Negative-mode metabolite panel of lung from young male C57BL/6J mice

Young male C57BL/6J mice, about three months old, received an intraperitoneal injection of phosphate-buffered saline as a control and were killed three hours later. Whole lungs were flash-frozen and extracted. The extracts were measured with a targeted triple-quadrupole LC-MS/MS panel of polar metabolites in negative ion mode.

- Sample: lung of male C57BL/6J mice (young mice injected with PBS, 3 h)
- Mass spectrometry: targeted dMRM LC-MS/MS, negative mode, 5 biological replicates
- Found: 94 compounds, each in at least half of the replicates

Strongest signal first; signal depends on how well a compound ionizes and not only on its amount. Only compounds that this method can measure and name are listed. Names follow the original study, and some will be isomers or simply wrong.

- Malic acid
- Glutamic acid
- Taurine
- Aspartic acid
- Glutathione
- IMP
- Xanthine
- dGMP
- Lactic acid
- Glycerol 3-phosphate
- Glutathione disulfide
- Uric acid
- Hypoxanthine
- UMP
- Arabinose 5-phosphate
- 3-Hydroxybutyric acid
- Dihydroxyacetone phosphate
- Sedoheptulose 7-phosphate
- Succinic acid
- CMP
- cis-Aconitic acid
- Uracil
- Pantothenic acid
- Methionine
- Ketovaleric acid
- N-Acetylaspartic acid
- Taurocholic acid
- Phosphoethanolamine
- Malonic acid
- Tryptophan
- Tyrosine
- Uridine
- Creatine
- Glutamine
- Threonine
- N-Acetylneuraminic acid
- N-Acetylglucosamine phosphate
- 3-Methylpyruvic acid
- S-Adenosylhomocysteine
- Carnitine
- N-Acetylaspartylglutamic acid
- 2-Phosphoglyceric acid
- Serine
- Pyruvic acid
- gamma-Glutamylcysteine
- Xanthosine
- NAD+
- Nicotinic acid mononucleotide
- Fructose 1,6-bisphosphate
- 2-Oxoglutaric acid
- Maleic acid
- Cysteine
- UDP-N-acetylglucosamine
- Arabinose
- N-Carbamoylaspartic acid
- Citrulline
- Glycine
- Itaconic acid
- Gluconic acid
- N-Acetylglutamic acid
- 5'-Methylthioadenosine
- Adenylosuccinic acid
- Phosphoenolpyruvic acid
- Homocitric acid
- Deoxyribose 5-phosphate
- Arginine
- Asparagine
- cAMP
- Allantoin
- Mevalonic acid
- Orotic acid
- Argininosuccinic acid
- Isoleucine
- Glyceric acid
- dCMP
- Sphinganine
- dGDP
- Histidine
- Thiamine
- 4-Pyridoxic acid
- trans-4-Hydroxyproline
- 5-Hydroxyindoleacetic acid
- Adenine
- Cystine
- Adenosine
- Proline
- Riboflavin
- Nicotinic acid
- Quinolinic acid
- UDP
- Leucine
- FAD
- IDP
- dAMP

Malic acid, glutamic acid, taurine, aspartic acid and glutathione lead the list, a typical mix of amino acids, antioxidants and TCA-cycle intermediates for a soft tissue. Signal intensities in targeted MRM depend on each compound's ionization, so ranks across different metabolites are only a rough guide to relative amounts. Lung is heavily perfused, so blood-borne metabolites contribute.